== Os01g0703600 Os01g0703600 protein, Oryza sativa ==

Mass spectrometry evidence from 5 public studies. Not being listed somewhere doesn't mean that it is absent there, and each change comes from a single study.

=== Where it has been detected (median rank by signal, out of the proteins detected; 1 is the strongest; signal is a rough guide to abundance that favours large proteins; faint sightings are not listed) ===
leaf [rank 1600 of 7500 (3 studies, 1100 to 2000)]
shoot [rank 1600 of 4300 (1 study)]
seed [rank 1900 of 6000 (1 study)]
shoot (Oryza sativa with Rhizoctonia solani) [rank 1600 of 4300 (1 study)]
seedling [rank 2200 of 4200 (1 study)]

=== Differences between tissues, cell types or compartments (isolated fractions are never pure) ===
Oryza sativa | seed vs leaf | 1.8x lower (n=3)